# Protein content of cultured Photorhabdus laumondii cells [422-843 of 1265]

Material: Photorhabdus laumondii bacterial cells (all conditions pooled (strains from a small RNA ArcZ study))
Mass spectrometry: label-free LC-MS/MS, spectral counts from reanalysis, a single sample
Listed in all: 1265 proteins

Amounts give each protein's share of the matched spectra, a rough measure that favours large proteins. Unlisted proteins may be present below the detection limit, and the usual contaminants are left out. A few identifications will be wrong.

YicC family protein (GPY51_16040)	0.064%
tRNA-2-methylthio-N(6)-dimethylallyladenosine synthase (miaB)	0.064%
Outer membrane protein assembly factor BamD (bamD)	0.064%
Aerobic respiration control protein ArcA (arcA)	0.064%
ATP-dependent Clp protease proteolytic subunit (clpP)	0.064%
tRNA/rRNA methyltransferase (GPY51_11705)	0.06%
Probable Fe(2+)-trafficking protein (GPY51_13905)	0.06%
L-threonine dehydratase (ilvA)	0.06%
Na(+)-translocating NADH-quinone reductase subunit F (nqrF)	0.06%
Large ribosomal subunit protein uL30 (rpmD)	0.06%
Small ribosomal subunit protein uS12 (rpsL)	0.06%
YgiW/YdeI family stress tolerance OB fold protein (GPY51_03035)	0.06%
4-hydroxy-tetrahydrodipicolinate synthase (dapA)	0.06%
Pyridoxal kinase PdxY (pdxY)	0.06%
Ribulose-phosphate 3-epimerase (rpe)	0.06%
FAD:protein FMN transferase (GPY51_14075)	0.06%
Ribosomal RNA small subunit methyltransferase I (rsmI)	0.06%
MipA/OmpV family protein (GPY51_02305)	0.06%
Tyrosine decarboxylase (GPY51_04010)	0.06%
DNA helicase II (uvrD)	0.06%
ABC transporter substrate-binding protein (GPY51_13935)	0.06%
Exoribonuclease 2 (rnb)	0.06%
Phosphoheptose isomerase (lpcA)	0.057%
LexA repressor (lexA)	0.057%
4-hydroxy-2-oxoheptanedioate aldolase (hpaI)	0.057%
P-type Zn(2+) transporter (GPY51_18975)	0.057%
Large ribosomal subunit protein bL21 (rplU)	0.057%
D-3-phosphoglycerate dehydrogenase (serA)	0.057%
Glutamine-dependent NAD(+) synthetase (nadE)	0.057%
Sulfate adenylyltransferase subunit 2 (cysD)	0.057%
Ferrochelatase (hemH)	0.057%
GTPase HflX (hflX)	0.057%
GTP pyrophosphokinase (relA)	0.057%
Thioredoxin (trxA)	0.057%
DNA-binding protein HU-beta (hupB)	0.057%
PAS domain-containing protein (GPY51_04675)	0.057%
Phosphoribosylformylglycinamidine cyclo-ligase (purM)	0.057%
Ribosomal protein L11 methyltransferase (prmA)	0.057%
ATP synthase subunit delta (atpH)	0.057%
Inclusion body protein (GPY51_18700)	0.053%
3-hydroxydecanoyl-[acyl-carrier-protein] dehydratase (fabA)	0.053%
Tol-Pal system protein TolB (tolB)	0.053%
5-carboxymethyl-2-hydroxymuconate Delta-isomerase (GPY51_03470)	0.053%
OsmC family peroxiredoxin (GPY51_04025)	0.053%
Thiol:disulfide interchange protein (dsbA)	0.053%
Large ribosomal subunit protein bL28 (rpmB)	0.053%
Long-chain fatty acid transport protein (fadL)	0.053%
PspA/IM30 family protein (GPY51_15470)	0.053%
Malonyl CoA-acyl carrier protein transacylase (fabD)	0.053%
Oligopeptide ABC transporter substrate-binding protein OppA (GPY51_02225)	0.053%
Protease SohB (sohB)	0.053%
Histidinol-phosphatase (GPY51_12165)	0.053%
Peptide chain release factor 1 (prfA)	0.053%
Glutaredoxin (GPY51_02095)	0.053%
Holliday junction branch migration complex subunit RuvB (ruvB)	0.053%
Chaperone protein HscA (hscA)	0.053%
Inclusion body protein (GPY51_22950)	0.053%
serine-type D-Ala-D-Ala carboxypeptidase (GPY51_00530)	0.053%
Alkene reductase (GPY51_04520)	0.053%
Integration host factor subunit alpha (ihfA)	0.053%
Peptidyl-prolyl cis-trans isomerase (GPY51_13550)	0.053%
Z-ring associated protein G (GPY51_09040)	0.05%
Carbamoyl phosphate synthase small chain (carA)	0.05%
Signal peptide peptidase SppA (sppA)	0.05%
Dual-action ribosomal maturation protein DarP (darP)	0.05%
Phosphoribosylamine--glycine ligase (purD)	0.05%
UPF0246 protein GPY51_17815 (yaaA)	0.05%
Long-chain-fatty-acid--CoA ligase (fadD)	0.05%
Probable ATP-binding protein YheS (GPY51_12340)	0.05%
Sulfite reductase (cysJ)	0.05%
PhzF family phenazine biosynthesis isomerase (GPY51_20220)	0.05%
D-alanine--D-alanine ligase (ddl)	0.05%
Protoheme IX biogenesis protein HemY (hemY)	0.05%
Biotin carboxyl carrier protein of acetyl-CoA carboxylase (accB)	0.05%
Arabinose 5-phosphate isomerase (kdsD)	0.05%
Type II toxin-antitoxin system RelB/DinJ family antitoxin (GPY51_11990)	0.05%
Uncharacterized protein (GPY51_05940)	0.05%
DUF861 domain-containing protein (GPY51_15605)	0.05%
Glycerol-3-phosphate dehydrogenase (gpsA)	0.05%
Soluble pyridine nucleotide transhydrogenase (sthA)	0.05%
Plasmid pRiA4b ORF-3 family protein (GPY51_19685)	0.05%
Uncharacterized protein (GPY51_03190)	0.05%
Ornithine carbamoyltransferase (argF)	0.05%
Cytidylate kinase (cmk)	0.05%
Beta-ketoacyl-[acyl-carrier-protein] synthase III (fabH)	0.05%
Type I-F CRISPR-associated protein Csy3 (csy3)	0.05%
Alanine racemase (dadX)	0.05%
Recombination-associated protein RdgC (rdgC)	0.05%
Hypoxanthine phosphoribosyltransferase (GPY51_23075)	0.05%
Lipoprotein (GPY51_11055)	0.05%
Ferric uptake regulation protein (fur)	0.05%
Ribose-5-phosphate isomerase A (rpiA)	0.05%
Exodeoxyribonuclease III (xthA)	0.05%
Zinc-binding dehydrogenase (GPY51_04005)	0.05%
Peptide chain release factor 2 (prfB)	0.05%
Aminotransferase class V-fold PLP-dependent enzyme (GPY51_07080)	0.05%
Uncharacterized protein (GPY51_05955)	0.05%
Cytochrome bo(3) ubiquinol oxidase subunit 1 (GPY51_11035)	0.05%
Phosphatidylserine decarboxylase proenzyme (psd)	0.05%
Acetylglutamate kinase (argB)	0.05%
NADH-quinone oxidoreductase subunit B (nuoB)	0.046%
Nitrogen regulatory protein P-II (glnB)	0.046%
Fe/S biogenesis protein NfuA (nfuA)	0.046%
Peptide deformylase (def)	0.046%
HTH-type transcriptional regulator CysB (cysB)	0.046%
CoA-binding protein (GPY51_00210)	0.046%
Serine acetyltransferase (cysE)	0.046%
NAD(P)H dehydrogenase (quinone) (wrbA)	0.046%
GrxA family glutaredoxin (GPY51_00495)	0.046%
2-iminobutanoate/2-iminopropanoate deaminase (GPY51_10205)	0.046%
Large ribosomal subunit protein bL33 (rpmG)	0.046%
Glycine cleavage system H protein (gcvH)	0.046%
UPF0250 protein GPY51_11800 (GPY51_11800)	0.046%
Mannose/fructose/sorbose family PTS transporter subunit IIC (GPY51_23290)	0.046%
ATP synthase epsilon chain (atpC)	0.046%
Universal stress protein (GPY51_08175)	0.046%
Cupin domain-containing protein (GPY51_01420)	0.046%
Glycine--tRNA ligase alpha subunit (glyQ)	0.046%
ATP-binding protein Uup (uup)	0.046%
Riboflavin biosynthesis protein RibD (ribD)	0.046%
Membrane protein insertase YidC (yidC)	0.046%
Inositol-1-monophosphatase (suhB)	0.046%
PhoH-like protein (GPY51_11890)	0.046%
Methionyl-tRNA formyltransferase (fmt)	0.046%
LPS-assembly protein LptD (lptD)	0.046%
DNA topoisomerase 4 subunit A (parC)	0.046%
Glycerol-3-phosphate acyltransferase (plsB)	0.046%
Dihydroorotase (pyrC)	0.046%
Glycosyltransferase family 2 protein (GPY51_10495)	0.046%
O-succinylhomoserine sulfhydrylase (GPY51_04825)	0.046%
Phospho-2-dehydro-3-deoxyheptonate aldolase (GPY51_01940)	0.046%
Stringent starvation protein B (sspB)	0.046%
RNA chaperone ProQ (proQ)	0.046%
tRNA uridine 5-carboxymethylaminomethyl modification enzyme MnmG (mnmG)	0.046%
GTP cyclohydrolase 1 (folE)	0.046%
Small ribosomal subunit protein bS18 (rpsR)	0.043%
Glucokinase (glk)	0.043%
Thiol:disulfide interchange protein (dsbC)	0.043%
Translation initiation factor IF-1 (infA)	0.043%
GTP cyclohydrolase 1 type 2 homolog (GPY51_02800)	0.043%
Pyrimidine/purine nucleotide 5'-monophosphate nucleosidase (GPY51_12835)	0.043%
Fatty acid metabolism regulator protein (fadR)	0.043%
3-dehydroquinate synthase (aroB)	0.043%
3-ketoacyl-CoA thiolase (fadA)	0.043%
Type II toxin-antitoxin system RelE/ParE family toxin (GPY51_24505)	0.043%
Inosine/xanthosine triphosphatase (yjjX)	0.043%
Septum site-determining protein MinD (minD)	0.043%
Macrodomain Ori protein (GPY51_10090)	0.043%
Lipoprotein-releasing system ATP-binding protein LolD (lolD)	0.043%
3-mercaptopyruvate sulfurtransferase (sseA)	0.043%
Glycosyl transferase family 1 domain-containing protein (GPY51_07105)	0.043%
Bifunctional purine biosynthesis protein PurH (purH)	0.043%
Ribosomal RNA small subunit methyltransferase H (rsmH)	0.043%
N-acetylmuramoyl-L-alanine amidase (GPY51_01325)	0.043%
Delta-aminolevulinic acid dehydratase (hemB)	0.043%
Aspartate-semialdehyde dehydrogenase (GPY51_20400)	0.043%
Hemolysin expression modulator Hha (hha)	0.043%
Curli production assembly/transport component CsgG (GPY51_09295)	0.043%
Amidophosphoribosyltransferase (purF)	0.043%
Pyocin immunity protein (GPY51_13235)	0.043%
Two-component system response regulator GlrR (glrR)	0.043%
Protein FdhE homolog (fdhE)	0.043%
Signal peptidase I (lepB)	0.043%
Small ribosomal subunit biogenesis GTPase RsgA (rsgA)	0.043%
tRNA-modifying protein YgfZ (ygfZ)	0.043%
Ribosome maturation factor RimP (rimP)	0.043%
UDP-glucose 6-dehydrogenase (GPY51_17430)	0.043%
Peptidyl-tRNA hydrolase (pth)	0.043%
NAD(P) transhydrogenase subunit beta (pntB)	0.043%
Large ribosomal subunit protein bL31 (rpmE)	0.043%
Flavodoxin (fldA)	0.039%
Phosphoglucomutase (GPY51_02885)	0.039%
Integration host factor subunit beta (ihfB)	0.039%
Sec translocon accessory complex subunit YajC (yajC)	0.039%
Outer membrane protein W (ompW)	0.039%
RHS repeat protein (GPY51_03415)	0.039%
Arginine ABC transporter substrate-binding protein (GPY51_00465)	0.039%
Membrane-targeted effector domain-containing toxin (GPY51_03725)	0.039%
Outer membrane lipid asymmetry maintenance protein MlaD (mlaD)	0.039%
Protein-export membrane protein SecF (secF)	0.039%
N5-carboxyaminoimidazole ribonucleotide mutase (purE)	0.039%
DUF1471 domain-containing protein (GPY51_10185)	0.039%
Cytochrome ubiquinol oxidase subunit I (cydA)	0.039%
tRNA modification GTPase MnmE (mnmE)	0.039%
YtfJ family protein (GPY51_13535)	0.039%
Heat shock protein HslJ (hslJ)	0.039%
Protein YebF (yebF)	0.039%
2-oxo-hepta-3-ene-1,7-dioic acid hydratase (hpaH)	0.039%
1,4-dihydroxy-2-naphthoyl-CoA hydrolase (menI)	0.039%
ATP synthase subunit a (atpB)	0.039%
Aspartate carbamoyltransferase (pyrB)	0.039%
Uroporphyrinogen decarboxylase (hemE)	0.039%
Secretion protein HlyD (hlyD)	0.039%
Cell division protein FtsA (ftsA)	0.039%
Oligopeptide ABC transporter substrate-binding protein OppA (GPY51_16495)	0.039%
Glucose-1-phosphate thymidylyltransferase (rfbA)	0.039%
L,D-transpeptidase family protein (GPY51_02030)	0.039%
UDP-N-acetyl-D-mannosamine dehydrogenase (wecC)	0.039%
Arginine N-succinyltransferase (astA)	0.039%
4-hydroxyphenylacetate 3-monooxygenase (GPY51_19730)	0.039%
Uncharacterized protein (GPY51_03580)	0.039%
Transcription-repair-coupling factor (mfd)	0.039%
Macrolide transporter subunit MacA (macA)	0.039%
Oxidoreductase (GPY51_03850)	0.039%
D-amino acid dehydrogenase (dadA)	0.039%
Tryptophan synthase alpha chain (trpA)	0.039%
Glutamate--cysteine ligase (gshA)	0.039%
Uridylate kinase (pyrH)	0.039%
GTPase Era (era)	0.039%
Transporter substrate-binding domain-containing protein (GPY51_10260)	0.039%
SH3 domain-containing protein (GPY51_09275)	0.039%
Iron-sulfur cluster carrier protein (apbC)	0.039%
DNA-binding protein (GPY51_05410)	0.039%
3-isopropylmalate dehydratase large subunit (leuC)	0.039%
Phosphoadenosine 5'-phosphosulfate reductase (cysH)	0.039%
Glutamate 5-kinase (proB)	0.039%
Phosphate-specific transport system accessory protein PhoU (phoU)	0.035%
Uridine kinase (udk)	0.035%
Valine--pyruvate transaminase (GPY51_07985)	0.035%
Proline iminopeptidase (pip)	0.035%
HigA family addiction module antidote protein (GPY51_10545)	0.035%
Uncharacterized protein (GPY51_18350)	0.035%
Ancillary SecYEG translocon subunit (GPY51_03070)	0.035%
Class II histone deacetylase (GPY51_03950)	0.035%
Hint domain-containing protein (GPY51_18080)	0.035%
Flagella biosynthesis regulatory protein FliZ (fliZ)	0.035%
Porin (GPY51_15790)	0.035%
3-isopropylmalate dehydrogenase (leuB)	0.035%
4-aminobutyrate--2-oxoglutarate transaminase (GPY51_03980)	0.035%
Pseudouridine synthase (rluD)	0.035%
NAD(P)H-binding protein (GPY51_01580)	0.035%
DUF29 family protein (GPY51_04020)	0.035%
ABC-type dipeptide transporter (dppD)	0.035%
5'/3'-nucleotidase SurE (surE)	0.035%
GSH-dependent disulfide bond oxidoreductase (yfcG)	0.035%
Dual-specificity RNA methyltransferase RlmN (trmG)	0.035%
DUF29 family protein (GPY51_22995)	0.035%
Phosphopantetheine adenylyltransferase (coaD)	0.035%
Fatty acid biosynthesis protein FabY (fabY)	0.035%
FMN dependent NADH:quinone oxidoreductase (azoR)	0.035%
Small ribosomal subunit protein uS17 (rpsQ)	0.035%
Large ribosomal subunit protein bL20 (rplT)	0.035%
Uracil-DNA glycosylase (ung)	0.035%
J domain-containing protein (GPY51_04190)	0.035%
TonB-dependent copper receptor (GPY51_04835)	0.035%
Protease 3 (GPY51_11390)	0.035%
Glutamate-pyruvate aminotransferase AlaA (GPY51_20030)	0.035%
Sulfate adenylyltransferase subunit 1 (cysN)	0.035%
4-hydroxy-3-methylbut-2-enyl diphosphate reductase (ispH)	0.035%
Cobalt-precorrin-8 methylmutase (GPY51_10580)	0.035%
Tryptophan synthase beta chain (trpB)	0.035%
Cytokinin riboside 5'-monophosphate phosphoribohydrolase (GPY51_00720)	0.035%
Nucleotidyltransferase (GPY51_03665)	0.035%
Aspartokinase (lysC)	0.035%
Elongation factor P (efp)	0.035%
Toxic anion resistance protein (GPY51_24100)	0.035%
Fumarate reductase flavoprotein subunit (frdA)	0.035%
Nucleoid-associated protein GPY51_01720 (yejK)	0.035%
Fimbrial-type adhesion domain-containing protein (GPY51_07845)	0.035%
Acetolactate synthase small subunit (ilvN)	0.035%
Ribosomal protein uL3 glutamine methyltransferase (prmB)	0.035%
Murein tripeptide/oligopeptide ABC transporter ATP binding protein OppF (oppF)	0.035%
Ribosome-associated translation inhibitor RaiA (raiA)	0.035%
UTP--glucose-1-phosphate uridylyltransferase (galU)	0.035%
Poly(A) polymerase I (pcnB)	0.035%
Glycine zipper 2TM domain-containing protein (GPY51_02120)	0.032%
Phospholipid-binding protein MlaC (mlaC)	0.032%
Chorismate synthase (aroC)	0.032%
DUF4810 domain-containing protein (GPY51_09300)	0.032%
Phosphoenolpyruvate carboxylase (ppc)	0.032%
Lipoyl synthase (lipA)	0.032%
Dihydroorotate dehydrogenase (quinone) (pyrD)	0.032%
Phosphocarrier protein HPr (ptsH)	0.032%
Negative modulator of initiation of replication (seqA)	0.032%
Phage tail protein C-terminal domain-containing protein (GPY51_05985)	0.032%
5-dehydro-2-deoxygluconokinase (iolC)	0.032%
Aerobic respiration control sensor protein (arcB)	0.032%
Uncharacterized protein (GPY51_16315)	0.032%
Acetylornithine/succinyldiaminopimelate aminotransferase (astC)	0.032%
Transcriptional repressor NrdR (nrdR)	0.032%
tRNA sulfurtransferase (thiI)	0.032%
Sulfatase-like hydrolase/transferase (GPY51_16765)	0.032%
Multifunctional fusion protein (trpCF)	0.032%
Biotin carboxylase (GPY51_15505)	0.032%
Dihydropteroate synthase (folP)	0.032%
Cysteine desulfurase sulfur acceptor subunit CsdE (csdE)	0.032%
Magnesium and cobalt efflux protein CorC (corC)	0.032%
Glycine cleavage system transcriptional repressor (GPY51_01095)	0.032%
Alkylphosphonate utilization protein (GPY51_00735)	0.032%
Pole-localizer protein TmaR (tmaR)	0.032%
Uncharacterized protein (GPY51_04280)	0.032%
Ribosomal RNA small subunit methyltransferase G (rsmG)	0.032%
SDR family oxidoreductase (GPY51_13135)	0.032%
UPF0325 protein GPY51_12875 (GPY51_12875)	0.032%
Iron-sulfur cluster assembly scaffold protein IscU (iscU)	0.032%
Porphobilinogen deaminase (hemC)	0.032%
23S rRNA (guanosine-2'-O-)-methyltransferase RlmB (rlmB)	0.032%
Lipopolysaccharide export system ATP-binding protein LptB (lptB)	0.032%
ATP-dependent 6-phosphofructokinase (pfkA)	0.032%
Molecular chaperone (GPY51_08460)	0.032%
Molybdate ABC transporter substrate-binding protein (modA)	0.032%
YbgC/FadM family acyl-CoA thioesterase (GPY51_11100)	0.032%
Acyl-CoA thioesterase 2 (tesB)	0.028%
ATP-dependent DNA helicase RecG (GPY51_12160)	0.028%
Imidazolonepropionase (hutI)	0.028%
Arginine repressor (argR)	0.028%
Diaminopimelate decarboxylase (lysA)	0.028%
Xanthine-guanine phosphoribosyltransferase (gpt)	0.028%
Cation:dicarboxylase symporter family transporter (GPY51_20555)	0.028%
DUF1778 domain-containing protein (GPY51_09385)	0.028%
Rho-binding antiterminator (rof)	0.028%
Arsenate reductase (arsC)	0.028%
DUF4156 domain-containing protein (GPY51_18430)	0.028%
Uncharacterized protein (GPY51_05935)	0.028%
Elongation factor P-like protein (yeiP)	0.028%
33 kDa chaperonin (hslO)	0.028%
Regulator of ribonuclease activity A (rraA)	0.028%
Phosphatidylglycerol--prolipoprotein diacylglyceryl transferase (lgt)	0.028%
Ribosome hibernation promoting factor (GPY51_08930)	0.028%
Uncharacterized protein (GPY51_06400)	0.028%
beta-N-acetylhexosaminidase (GPY51_11985)	0.028%
LPS-assembly lipoprotein LptM (GPY51_09840)	0.028%
Tautomerase (GPY51_08065)	0.028%
Chromosomal replication initiator protein DnaA (dnaA)	0.028%
Citrate synthase (prpC)	0.028%
Cell division coordinator CpoB (cpoB)	0.028%
PTS N-acetyl-D-glucosamine transporter (GPY51_11950)	0.028%
Molybdate ABC transporter ATP-binding protein ModF (modF)	0.028%
RpoE-regulated lipoprotein (GPY51_03030)	0.028%
Penicillin-binding protein activator LpoB (lpoB)	0.028%
High-affinity zinc uptake system protein ZnuA (znuA)	0.028%
Transcription antitermination protein NusB (nusB)	0.028%
Transcriptional activator protein NhaR (nhaR)	0.028%
Phage shock protein PspA (pspA)	0.028%
LPS-assembly lipoprotein LptE (lptE)	0.028%
Nucleoside triphosphate pyrophosphohydrolase (mazG)	0.028%
Coenzyme A biosynthesis bifunctional protein CoaBC (coaBC)	0.028%
NAD-dependent epimerase/dehydratase family protein (GPY51_17435)	0.028%
TonB-dependent siderophore receptor (GPY51_10465)	0.028%
Formate acetyltransferase (pflB)	0.028%
Flagellin (GPY51_04415)	0.028%
Miniconductance mechanosensitive channel MscM (mscM)	0.028%
Xaa-Pro dipeptidase (pepQ)	0.028%
dTDP-glucose 4,6-dehydratase (rffG)	0.028%
Murein hydrolase activator NlpD (nlpD)	0.028%
Protein translocase subunit SecY (secY)	0.028%
ATP-grasp domain-containing protein (GPY51_13560)	0.028%
2,5-didehydrogluconate reductase DkgB (dkgB)	0.028%
NADH-quinone oxidoreductase subunit E (nuoE)	0.028%
Molybdopterin molybdenumtransferase (moeA)	0.028%
Phosphoribosylglycinamide formyltransferase (purN)	0.028%
6-phospho-beta-glucosidase (GPY51_01145)	0.028%
GNAT family N-acetyltransferase (GPY51_09185)	0.028%
Bifunctional protein FolD (folD)	0.028%
Cell division protein DamX (damX)	0.025%
Thymidylate synthase (thyA)	0.025%
Riboflavin synthase (GPY51_02065)	0.025%
Slp family lipoprotein (GPY51_06350)	0.025%
Elongation factor P--(R)-beta-lysine ligase (epmA)	0.025%
Lipid-A-disaccharide synthase (lpxB)	0.025%
NADH-quinone oxidoreductase subunit I (nuoI)	0.025%
DUF1460 domain-containing protein (GPY51_16260)	0.025%
Alpha/beta fold hydrolase (GPY51_00740)	0.025%
NAD-dependent epimerase/dehydratase family protein (GPY51_00540)	0.025%
Glucose 1-dehydrogenase (GPY51_03995)	0.025%
TetR family transcriptional regulator (GPY51_18020)	0.025%
DUF1348 family protein (GPY51_18800)	0.025%
DNA-binding protein Fis (fis)	0.025%
Pyruvate kinase (pykF)	0.025%
D-2-hydroxyglutarate dehydrogenase (GPY51_01965)	0.025%
Outer-membrane lipoprotein carrier protein (lolA)	0.025%
Pyocin immunity protein (GPY51_15740)	0.025%
Beta-lactamase (ampC)	0.025%
Rhodanese-like domain-containing protein (GPY51_07210)	0.025%
4-hydroxy-tetrahydrodipicolinate reductase (dapB)	0.025%
Peptidyl-prolyl cis-trans isomerase (ppiA)	0.025%
Phosphoglycolate phosphatase (GPY51_12480)	0.025%
Amino acid carrier protein (GPY51_05680)	0.025%
Small-conductance mechanosensitive channel (mscS)	0.025%
Putative 4-hydroxy-4-methyl-2-oxoglutarate aldolase (GPY51_18830)	0.025%
cysteine desulfurase (GPY51_16320)	0.025%
ATP-grasp domain-containing protein (GPY51_02720)	0.025%
Ribosome maturation factor RimM (rimM)	0.025%
Na(+)-translocating NADH-quinone reductase subunit C (nqrC)	0.025%
Pantothenate synthetase (panC)	0.025%
N-succinylarginine dihydrolase (astB)	0.025%
UDP-N-acetylmuramate--L-alanyl-gamma-D-glutamyl-meso-2,6-diaminoheptandioate ligase (mpl)	0.025%
Bis(5'-nucleosyl)-tetraphosphatase, symmetrical (apaH)	0.025%
Alpha-1,4 glucan phosphorylase (malP)	0.025%
DNA-binding dual transcriptional regulator OmpR (ompR)	0.025%
Penicillin-binding protein activator LpoA (GPY51_09115)	0.025%
Insulinase family protein (GPY51_08060)	0.025%
3-deoxy-manno-octulosonate cytidylyltransferase (kdsB)	0.025%
Queuine tRNA-ribosyltransferase (tgt)	0.025%
NAD(P)-binding protein (GPY51_09180)	0.025%
Penicillin-binding protein 1A (mrcA)	0.025%
ArsC family reductase (GPY51_00970)	0.025%
Probable nicotinate-nucleotide pyrophosphorylase [carboxylating] (nadC)	0.025%
2-methylcitrate dehydratase (GPY51_04925)	0.025%
Cell division topological specificity factor (minE)	0.025%
Nucleotidyl transferase AbiEii/AbiGii toxin family protein (GPY51_09590)	0.025%
Probable GTP-binding protein EngB (engB)	0.025%
DUF2594 family protein (GPY51_08170)	0.025%
PTS mannitol transporter subunit IIA (cmtB)	0.025%
Der GTPase-activating protein YihI (yihI)	0.025%
RNA chaperone/antiterminator CspA (cspA)	0.025%
Lipoprotein (GPY51_14605)	0.025%
Pyridoxine/pyridoxamine 5'-phosphate oxidase (pdxH)	0.025%
HTH-type transcriptional regulatory protein TyrR (tyrR)	0.025%
4-hydroxythreonine-4-phosphate dehydrogenase (pdxA)	0.025%
Transcriptional regulatory protein CpxR (cpxR)	0.025%
tRNA-cytidine(32) 2-sulfurtransferase (ttcA)	0.021%
Structural protein (GPY51_05720)	0.021%
ISNCY-like element ISPlu15 family transposase (GPY51_04960)	0.021%
(2E,6E)-farnesyl diphosphate synthase (ispA)	0.021%
Tail fiber assembly protein (GPY51_08200)	0.021%
Single-stranded DNA-binding protein (ssb)	0.021%
DUF29 family protein (GPY51_09595)	0.021%
Probable transcriptional regulatory protein GPY51_06230 (GPY51_06230)	0.021%
Met repressor (metJ)	0.021%
Protein Syd (syd)	0.021%
UDP-3-O-(3-hydroxymyristoyl)glucosamine N-acyltransferase (lpxD)	0.021%